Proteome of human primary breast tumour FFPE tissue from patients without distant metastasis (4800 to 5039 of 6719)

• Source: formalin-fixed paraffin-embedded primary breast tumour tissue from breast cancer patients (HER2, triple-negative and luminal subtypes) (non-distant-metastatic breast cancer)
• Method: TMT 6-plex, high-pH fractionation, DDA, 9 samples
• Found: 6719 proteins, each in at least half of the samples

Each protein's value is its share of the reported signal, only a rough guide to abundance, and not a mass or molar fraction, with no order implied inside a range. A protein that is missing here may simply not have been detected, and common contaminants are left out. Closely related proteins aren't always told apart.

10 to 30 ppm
{"Gene": "ABCB6", "Name": "ATP-binding cassette sub-family B member 6"}
{"Gene": "ACOT8", "Name": "Acyl-coenzyme A thioesterase 8"}
{"Gene": "ACSM1", "Name": "Acyl-coenzyme A synthetase ACSM1, mitochondrial"}
{"Gene": "AFG2A", "Name": "ATPase family gene 2 protein homolog A"}
{"Gene": "AHCYL2", "Name": "Adenosylhomocysteinase 3"}
{"Gene": "ANKRD28", "Name": "Serine/threonine-protein phosphatase 6 regulatory ankyrin repeat subunit A"}
{"Gene": "ANKRD50", "Name": "Ankyrin repeat domain-containing protein 50"}
{"Gene": "ARB2A", "Name": "Cotranscriptional regulator ARB2A"}
{"Gene": "ARFRP1", "Name": "ADP-ribosylation factor-related protein 1"}
{"Gene": "ARHGEF10", "Name": "Rho guanine nucleotide exchange factor 10"}
{"Gene": "ARHGEF17", "Name": "Rho guanine nucleotide exchange factor 17"}
{"Gene": "ARHGEF37", "Name": "Rho guanine nucleotide exchange factor 37"}
{"Gene": "ARSD", "Name": "Arylsulfatase D"}
{"Gene": "ATAD1", "Name": "Outer mitochondrial transmembrane helix translocase"}
{"Gene": "ATP7A", "Name": "Copper-transporting ATPase 1"}
{"Gene": "ATXN1L", "Name": "Ataxin-1-like"}
{"Gene": "B4GALT4", "Name": "Beta-1,4-galactosyltransferase 4"}
{"Gene": "BCCIP", "Name": "BRCA2 and CDKN1A-interacting protein"}
{"Gene": "BMP2K", "Name": "BMP-2-inducible protein kinase"}
{"Gene": "BMS1", "Name": "Ribosome biogenesis protein BMS1 homolog"}
{"Gene": "BPTF", "Name": "Nucleosome-remodeling factor subunit BPTF"}
{"Gene": "BRAT1", "Name": "Integrator complex assembly factor BRAT1"}
{"Gene": "BRD2", "Name": "Bromodomain-containing protein 2"}
{"Gene": "BTD", "Name": "Biotinidase"}
{"Gene": "BTN3A2", "Name": "Butyrophilin subfamily 3 member A2"}
{"Gene": "CAB39L", "Name": "Calcium-binding protein 39-like"}
{"Gene": "CAMK2G", "Name": "Calcium/calmodulin-dependent protein kinase type II subunit gamma"}
{"Gene": "CAMLG", "Name": "Guided entry of tail-anchored proteins factor CAMLG"}
{"Gene": "CCDC43", "Name": "CCDC43 protein"}
{"Gene": "CCDC88B", "Name": "Coiled-coil domain-containing protein 88B"}
{"Gene": "CD34", "Name": "Hematopoietic progenitor cell antigen CD34"}
{"Gene": "CD46", "Name": "Membrane cofactor protein"}
{"Gene": "CD58", "Name": "Lymphocyte function-associated antigen 3"}
{"Gene": "CEP131", "Name": "Centrosomal protein of 131 kDa"}
{"Gene": "CERCAM", "Name": "Inactive glycosyltransferase 25 family member 3"}
{"Gene": "CFI", "Name": "Complement factor I light chain"}
{"Gene": "CIAO2A", "Name": "Cytosolic iron-sulfur assembly component 2A"}
{"Gene": "CLC", "Name": "Galectin-10"}
{"Gene": "CLCN3", "Name": "H(+)/Cl(-) exchange transporter 3"}
{"Gene": "CLIC2", "Name": "Chloride intracellular channel protein 2"}
{"Gene": "COPZ2", "Name": "Coatomer subunit zeta-2"}
{"Gene": "COQ7", "Name": "NADPH-dependent 3-demethoxyubiquinone 3-hydroxylase, mitochondrial"}
{"Gene": "COX14", "Name": "Cytochrome c oxidase assembly protein COX14"}
{"Gene": "COX7A1", "Name": "Cytochrome c oxidase subunit 7A1, mitochondrial"}
{"Gene": "CPN1", "Name": "Carboxypeptidase N catalytic chain"}
{"Gene": "CRYZL1", "Name": "Quinone oxidoreductase-like protein 1"}
{"Gene": "CTSK", "Name": "Cathepsin K"}
{"Gene": "DDHD2", "Name": "Triacylglycerol hydrolase DDHD2"}
{"Gene": "DDR1", "Name": "Epithelial discoidin domain-containing receptor 1"}
{"Gene": "DERPC", "Name": "Decreased expression in renal and prostate cancer protein"}
{"Gene": "DMXL1", "Name": "DmX-like protein 1"}
{"Gene": "DOCK9", "Name": "Dedicator of cytokinesis protein 9"}
{"Gene": "DPY19L3", "Name": "Protein C-mannosyl-transferase DPY19L3"}
{"Gene": "DPYSL4", "Name": "Dihydropyrimidinase-related protein 4"}
{"Gene": "DR1", "Name": "Protein Dr1"}
{"Gene": "DYNLT1", "Name": "Dynein light chain Tctex-type 1"}
{"Gene": "EIF4E2", "Name": "Eukaryotic translation initiation factor 4E type 2"}
{"Gene": "EIF4EBP1", "Name": "Eukaryotic translation initiation factor 4E-binding protein 1"}
{"Gene": "EIF4ENIF1", "Name": "Eukaryotic translation initiation factor 4E transporter"}
{"Gene": "ENO3", "Name": "Beta-enolase"}
{"Gene": "ENTPD5", "Name": "Nucleoside diphosphate phosphatase ENTPD5"}
{"Gene": "EPDR1", "Name": "Mammalian ependymin-related protein 1"}
{"Gene": "ERI3", "Name": "ERI1 exoribonuclease 3"}
{"Gene": "EXOSC9", "Name": "Exosome complex component RRP45"}
{"Gene": "F12", "Name": "Coagulation factor XII"}
{"Gene": "FAM98C", "Name": "Protein FAM98C"}
{"Gene": "FCN3", "Name": "Ficolin-3"}
{"Gene": "FDX1", "Name": "Adrenodoxin, mitochondrial"}
{"Gene": "GALNT10", "Name": "Polypeptide N-acetylgalactosaminyltransferase 10"}
{"Gene": "GDAP1", "Name": "Ganglioside-induced differentiation-associated protein 1"}
{"Gene": "GFM2", "Name": "Ribosome-releasing factor 2, mitochondrial"}
{"Gene": "GLMN", "Name": "Glomulin"}
{"Gene": "GNG10", "Name": "Guanine nucleotide-binding protein G(I)/G(S)/G(O) subunit gamma-10"}
{"Gene": "GNPTG", "Name": "N-acetylglucosamine-1-phosphotransferase subunit gamma"}
{"Gene": "GORAB", "Name": "RAB6-interacting golgin"}
{"Gene": "GPX7", "Name": "Glutathione peroxidase 7"}
{"Gene": "GSTM4", "Name": "Glutathione S-transferase Mu 4"}
{"Gene": "GTF2E2", "Name": "Transcription initiation factor IIE subunit beta"}
{"Gene": "HAX1", "Name": "HCLS1-associated protein X-1"}
{"Gene": "HCCS", "Name": "Holocytochrome c-type synthase"}
{"Gene": "HEATR6", "Name": "HEAT repeat-containing protein 6"}
{"Gene": "HMGN5", "Name": "High mobility group nucleosome-binding domain-containing protein 5"}
{"Gene": "HOOK1", "Name": "Protein Hook homolog 1"}
{"Gene": "HSD17B7", "Name": "3-keto-steroid reductase/17-beta-hydroxysteroid dehydrogenase 7"}
{"Gene": "IGF2BP2", "Name": "Insulin-like growth factor 2 mRNA-binding protein 2"}
{"Gene": "IGHV3OR16-13", "Name": "Protein IGHV3OR16-13"}
{"Gene": "IMMP2L", "Name": "Mitochondrial inner membrane protease subunit 2"}
{"Gene": "INPP5B", "Name": "Type II inositol 1,4,5-trisphosphate 5-phosphatase"}
{"Gene": "INSR", "Name": "Insulin receptor"}
{"Gene": "INTS4", "Name": "Integrator complex subunit 4"}
{"Gene": "INTS7", "Name": "Integrator complex subunit 7"}
{"Gene": "KCTD3", "Name": "BTB/POZ domain-containing protein KCTD3"}
{"Gene": "KIAA1671", "Name": "Uncharacterized protein KIAA1671"}
{"Gene": "KTI12", "Name": "Protein KTI12 homolog"}
{"Gene": "LACTB2", "Name": "Endoribonuclease LACTB2"}
{"Gene": "LEO1", "Name": "RNA polymerase-associated protein LEO1"}
{"Gene": "LRCH3", "Name": "DISP complex protein LRCH3"}
{"Gene": "LRRC1", "Name": "Leucine-rich repeat-containing protein 1"}
{"Gene": "LRRC20", "Name": "Leucine-rich repeat-containing protein 20"}
{"Gene": "LTV1", "Name": "Protein LTV1 homolog"}
{"Gene": "LYRM4", "Name": "LYR motif-containing protein 4"}
{"Gene": "LZTR1", "Name": "Leucine-zipper-like transcriptional regulator 1"}
{"Gene": "MAP4K2", "Name": "Mitogen-activated protein kinase kinase kinase kinase 2"}
{"Gene": "MAPK7", "Name": "Mitogen-activated protein kinase 7"}
{"Gene": "MB21D2", "Name": "Nucleotidyltransferase MB21D2"}
{"Gene": "MCUR1", "Name": "Mitochondrial calcium uniporter regulator 1"}
{"Gene": "MED14", "Name": "Mediator of RNA polymerase II transcription subunit 14"}
{"Gene": "MED8", "Name": "Mediator of RNA polymerase II transcription subunit 8"}
{"Gene": "METTL14", "Name": "N(6)-adenosine-methyltransferase non-catalytic subunit METTL14"}
{"Gene": "METTL16", "Name": "RNA N(6)-adenosine-methyltransferase METTL16"}
{"Gene": "METTL17", "Name": "Ribosome assembly protein METTL17, mitochondrial"}
{"Gene": "MIOS", "Name": "GATOR2 complex protein MIOS"}
{"Gene": "MPZL1", "Name": "Myelin protein zero-like protein 1"}
{"Gene": "MRC1", "Name": "Macrophage mannose receptor 1"}
{"Gene": "MRPL30", "Name": "Large ribosomal subunit protein uL30m"}
{"Gene": "MRPS33", "Name": "Small ribosomal subunit protein mS33"}
{"Gene": "MTIF3", "Name": "Translation initiation factor IF-3, mitochondrial"}
{"Gene": "MTMR6", "Name": "Phosphatidylinositol-3,5-bisphosphate 3-phosphatase MTMR6"}
{"Gene": "NADK", "Name": "NAD kinase"}
{"Gene": "NFIB", "Name": "Nuclear factor 1"}
{"Gene": "NFXL1", "Name": "NF-X1-type zinc finger protein NFXL1"}
{"Gene": "NFYA", "Name": "Nuclear transcription factor Y subunit alpha"}
{"Gene": "NOL9", "Name": "Polynucleotide 5'-hydroxyl-kinase NOL9"}
{"Gene": "NOSIP", "Name": "Nitric oxide synthase-interacting protein"}
{"Gene": "NPM3", "Name": "Nucleoplasmin-3"}
{"Gene": "NSMCE4A", "Name": "Non-structural maintenance of chromosomes element 4 homolog A"}
{"Gene": "NSUN5", "Name": "28S rRNA (cytosine-C(5))-methyltransferase"}
{"Gene": "NUDCD2", "Name": "NudC domain-containing protein 2"}
{"Gene": "OGFOD3", "Name": "2-oxoglutarate and iron-dependent oxygenase domain-containing protein 3"}
{"Gene": "ORC5", "Name": "Origin recognition complex subunit 5"}
{"Gene": "OTUD7B", "Name": "OTU domain-containing protein 7B"}
{"Gene": "PAK1IP1", "Name": "p21-activated protein kinase-interacting protein 1"}
{"Gene": "PARS2", "Name": "Probable proline--tRNA ligase, mitochondrial"}
{"Gene": "PCBD2", "Name": "Pterin-4-alpha-carbinolamine dehydratase 2"}
{"Gene": "PCIF1", "Name": "mRNA (2'-O-methyladenosine-N(6)-)-methyltransferase"}
{"Gene": "PCM1", "Name": "Pericentriolar material 1 protein"}
{"Gene": "PHF6", "Name": "PHD finger protein 6"}
{"Gene": "PHYKPL", "Name": "5-phosphohydroxy-L-lysine phospho-lyase"}
{"Gene": "PIGO", "Name": "GPI ethanolamine phosphate transferase 3, catalytic subunit"}
{"Gene": "PLEKHF1", "Name": "Pleckstrin homology domain-containing family F member 1"}
{"Gene": "PLEKHM2", "Name": "Pleckstrin homology domain-containing family M member 2"}
{"Gene": "PMP2", "Name": "Myelin P2 protein"}
{"Gene": "POGLUT2", "Name": "Protein O-glucosyltransferase 2"}
{"Gene": "POLG2", "Name": "DNA polymerase subunit gamma-2"}
{"Gene": "POLR1E", "Name": "DNA-directed RNA polymerase I subunit RPA49"}
{"Gene": "POLR2J", "Name": "DNA-directed RNA polymerase II subunit RPB11-a"}
{"Gene": "POMP", "Name": "Proteasome maturation protein"}
{"Gene": "PPP1R3D", "Name": "Protein phosphatase 1 regulatory subunit 3D"}
{"Gene": "PPP4R2", "Name": "Serine/threonine-protein phosphatase 4 regulatory subunit 2"}
{"Gene": "PSD4", "Name": "PH and SEC7 domain-containing protein 4"}
{"Gene": "QSOX2", "Name": "Sulfhydryl oxidase 2"}
{"Gene": "RANBP10", "Name": "Ran-binding protein 10"}
{"Gene": "RAP1A", "Name": "Ras-related protein Rap-1A"}
{"Gene": "RASAL1", "Name": "RasGAP-activating-like protein 1"}
{"Gene": "RBSN", "Name": "Rabenosyn-5"}
{"Gene": "RCL1", "Name": "RNA 3'-terminal phosphate cyclase-like protein"}
{"Gene": "RCOR3", "Name": "REST corepressor 3"}
{"Gene": "RHBDF1", "Name": "Inactive rhomboid protein 1"}
{"Gene": "RHBDF2", "Name": "Inactive rhomboid protein 2"}
{"Gene": "RIF1", "Name": "Telomere-associated protein RIF1"}
{"Gene": "RIMOC1", "Name": "RAB7A-interacting MON1-CCZ1 complex subunit 1"}
{"Gene": "RIPK2", "Name": "Receptor-interacting serine/threonine-protein kinase 2"}
{"Gene": "RNASE2", "Name": "Non-secretory ribonuclease"}
{"Gene": "RNF123", "Name": "E3 ubiquitin-protein ligase RNF123"}
{"Gene": "RNF25", "Name": "E3 ubiquitin-protein ligase RNF25"}
{"Gene": "RPF2", "Name": "Ribosome production factor 2 homolog"}
{"Gene": "SCFD2", "Name": "Sec1 family domain-containing protein 2"}
{"Gene": "SDF2L1", "Name": "Stromal cell-derived factor 2-like protein 1"}
{"Gene": "SELENOO", "Name": "Protein adenylyltransferase SelO, mitochondrial"}
{"Gene": "SELT", "Name": "Selenoprotein T"}
{"Gene": "SERPINA7", "Name": "Thyroxine-binding globulin"}
{"Gene": "SFT2D3", "Name": "Vesicle transport protein SFT2C"}
{"Gene": "SH3BP5L", "Name": "SH3 domain-binding protein 5-like"}
{"Gene": "SLC25A46", "Name": "Mitochondrial outer membrane protein SLC25A46"}
{"Gene": "SLC2A14", "Name": "Solute carrier family 2, facilitated glucose transporter member 14"}
{"Gene": "SLC44A4", "Name": "Choline transporter-like protein 4"}
{"Gene": "SLC9A6", "Name": "Sodium/hydrogen exchanger 6"}
{"Gene": "SMAD2", "Name": "Mothers against decapentaplegic homolog 2"}
{"Gene": "SMC4", "Name": "Structural maintenance of chromosomes protein 4"}
{"Gene": "SMNDC1", "Name": "Survival of motor neuron-related-splicing factor 30"}
{"Gene": "SNCA", "Name": "Alpha-synuclein"}
{"Gene": "SNX7", "Name": "Sorting nexin-7"}
{"Gene": "SOAT1", "Name": "Sterol O-acyltransferase 1"}
{"Gene": "SPCS1", "Name": "Signal peptidase complex subunit 1"}
{"Gene": "SPECC1L", "Name": "Cytospin-A"}
{"Gene": "SPNS1", "Name": "Protein spinster homolog 1"}
{"Gene": "SQSTM1", "Name": "Sequestosome-1"}
{"Gene": "SRPK2", "Name": "SRSF protein kinase 2"}
{"Gene": "STING1", "Name": "Stimulator of interferon genes protein"}
{"Gene": "STRN4", "Name": "Striatin-4"}
{"Gene": "STX17", "Name": "Syntaxin-17"}
{"Gene": "SVIP", "Name": "Small VCP/p97-interacting protein"}
{"Gene": "SYNE1", "Name": "Nesprin-1"}
{"Gene": "SYNJ2", "Name": "Synaptojanin-2"}
{"Gene": "TAF4", "Name": "Transcription initiation factor TFIID subunit 4"}
{"Gene": "TAMM41", "Name": "Phosphatidate cytidylyltransferase, mitochondrial"}
{"Gene": "TANC1", "Name": "Protein TANC1"}
{"Gene": "TBC1D2", "Name": "TBC1 domain family member 2A"}
{"Gene": "TGFB2", "Name": "Transforming growth factor beta-2 proprotein"}
{"Gene": "TIMM10", "Name": "Mitochondrial import inner membrane translocase subunit Tim10"}
{"Gene": "TMEM209", "Name": "Transmembrane protein 209"}
{"Gene": "TMEM41A", "Name": "Transmembrane protein 41A"}
{"Gene": "TMEM63B", "Name": "Mechanosensitive cation channel TMEM63B"}
{"Gene": "TMEM97", "Name": "Sigma intracellular receptor 2"}
{"Gene": "TNN", "Name": "Tenascin-N"}
{"Gene": "TOMM6", "Name": "Mitochondrial import receptor subunit TOM6 homolog"}
{"Gene": "TOP3B", "Name": "DNA topoisomerase 3-beta-1"}
{"Gene": "TOR3A", "Name": "Torsin-3A"}
{"Gene": "TPRN", "Name": "Taperin"}
{"Gene": "TRABD", "Name": "TraB domain-containing protein"}
{"Gene": "TRAPPC9", "Name": "Trafficking protein particle complex subunit 9"}
{"Gene": "TRIM22", "Name": "E3 ubiquitin-protein ligase TRIM22"}
{"Gene": "TRIM65", "Name": "E3 ubiquitin-protein ligase TRIM65"}
{"Gene": "TRMT61B", "Name": "tRNA (adenine(58)-N(1))-methyltransferase, mitochondrial"}
{"Gene": "TRPS1", "Name": "Zinc finger transcription factor Trps1"}
{"Gene": "TSC1", "Name": "Hamartin"}
{"Gene": "TSPAN15", "Name": "Tetraspanin-15"}
{"Gene": "TTC13", "Name": "Tetratricopeptide repeat protein 13"}
{"Gene": "TTC39B", "Name": "Tetratricopeptide repeat protein 39B"}
{"Gene": "TTC9C", "Name": "Tetratricopeptide repeat protein 9C"}
{"Gene": "TUBGCP6", "Name": "Gamma-tubulin complex component 6"}
{"Gene": "UBAP2", "Name": "Ubiquitin-associated protein 2"}
{"Gene": "UBE2C", "Name": "Ubiquitin-conjugating enzyme E2 C"}
{"Gene": "UBE2Q1", "Name": "Ubiquitin-conjugating enzyme E2 Q1"}
{"Gene": "UBE2T", "Name": "Ubiquitin-conjugating enzyme E2 T"}
{"Gene": "UBR3", "Name": "E3 ubiquitin-protein ligase UBR3"}
{"Gene": "UBXN2B", "Name": "UBX domain-containing protein 2B"}
{"Gene": "UTP3", "Name": "Something about silencing protein 10"}
{"Gene": "UXT", "Name": "Protein UXT"}
{"Gene": "VANGL2", "Name": "Vang-like protein 2"}
{"Gene": "VPS13D", "Name": "Intermembrane lipid transfer protein VPS13D"}
{"Gene": "VPS26C", "Name": "Vacuolar protein sorting-associated protein 26C"}
{"Gene": "VWA2", "Name": "von Willebrand factor A domain-containing protein 2"}
{"Gene": "WDR24", "Name": "GATOR2 complex protein WDR24"}
{"Gene": "WDR4", "Name": "tRNA (guanine-N(7)-)-methyltransferase non-catalytic subunit WDR4"}
{"Gene": "XIAP", "Name": "E3 ubiquitin-protein ligase XIAP"}
{"Gene": "ZCCHC3", "Name": "Zinc finger CCHC domain-containing protein 3"}
{"Gene": "ZDHHC5", "Name": "Palmitoyltransferase ZDHHC5"}
{"Gene": "ZNF512", "Name": "Zinc finger protein 512"}
{"Gene": "ZNHIT2", "Name": "Zinc finger HIT domain-containing protein 2"}